**Plasmodium falciparum PF3D7_1470100 (Uncharacterized protein) [Q8IKD7]**

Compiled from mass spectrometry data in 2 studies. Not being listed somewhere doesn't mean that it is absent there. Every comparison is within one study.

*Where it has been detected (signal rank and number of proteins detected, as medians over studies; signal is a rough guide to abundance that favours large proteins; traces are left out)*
  asexual blood stage (Plasmodium falciparum with Homo sapiens) — no. 3600 of 5900 (1 study)

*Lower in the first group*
  Plasmodium falciparum IGP2 gametocytes in cultured human red blood cells | DPL deletion vs wild type, day 9 | 1.9x (n=4)
  Plasmodium falciparum IGP2 gametocytes in cultured human red blood cells | DPL deletion vs wild type, day 12 | 1.7x (n=4)